## Staphylococcus aureus SAUSA300_0721 – Transferrin receptor [A0A0H2XKM7]

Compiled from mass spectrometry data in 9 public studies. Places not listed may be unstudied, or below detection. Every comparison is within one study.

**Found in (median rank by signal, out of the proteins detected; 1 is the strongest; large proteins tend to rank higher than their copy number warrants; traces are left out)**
- cultured cells; rank 430 of 1400 (7 studies, 210 to 550)

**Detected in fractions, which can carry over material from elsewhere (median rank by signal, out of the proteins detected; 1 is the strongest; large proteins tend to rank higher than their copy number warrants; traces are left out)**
- cultured cells, culture medium; rank 210 of 1400 (1 study)
- cultured cells, cell surface; rank 160 of 560 (1 study)

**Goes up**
- 500 µM 2,2-dipyridyl (6 h) vs untreated [Staphylococcus aureus USA300 LAC wild-type cells grown in TSB]: 11× (n=3)
- growth on bovine serum vs growth on BHI [Staphylococcus aureus JE2 (MRSA) cultures grown on agar]: 1.7× (n=5)

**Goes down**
- xdrA mutant vs wild type, stationary phase (15 h) [secreted proteins (TCA-precipitated culture supernatant) of Staphylococcus aureus USA300 LAC grown in TSB for 15 h]: 2.2× (n=3)
- 6 h vs 3 h of growth [cells of Staphylococcus aureus USA300 LAC grown in TSB]: 2.1× (n=4)
- 16 h vs 3 h of growth [cells of Staphylococcus aureus USA300 LAC grown in TSB]: 3× (n=4)
- cefazolin (16 µg/mL) vs untreated [Staphylococcus aureus USA300 JE2 cultures in BHI broth]: 2.3× (n=3)
- growth in milk vs growth on BHI [Staphylococcus aureus JE2 (MRSA) cultures grown on agar]: 2.7× (n=5)
- growth in milk vs growth on bovine serum [Staphylococcus aureus JE2 (MRSA) cultures grown on agar]: 4.4× (n=5)